## CTHT_0018830 40S ribosomal protein S26 in Chaetomium thermophilum

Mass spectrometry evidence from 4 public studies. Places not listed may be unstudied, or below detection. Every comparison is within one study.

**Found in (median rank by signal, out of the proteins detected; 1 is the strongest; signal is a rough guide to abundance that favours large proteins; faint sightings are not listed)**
  cultured cells [rank 120 of 5000 (1 study)]
  mycelium [rank 1400 of 3700 (1 study)]

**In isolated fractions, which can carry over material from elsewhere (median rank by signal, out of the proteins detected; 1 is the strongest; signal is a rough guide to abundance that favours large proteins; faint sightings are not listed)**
  cultured cells, high-molecular-weight SEC fractions [rank 8 of 3000 (1 study)]

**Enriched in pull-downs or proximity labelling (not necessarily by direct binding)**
  IgG-Sepharose TAP pull-outs from mycelium of Chaetomium thermophilum | Naa15 pull-down vs untagged wild-type control | 3.9x (n=3)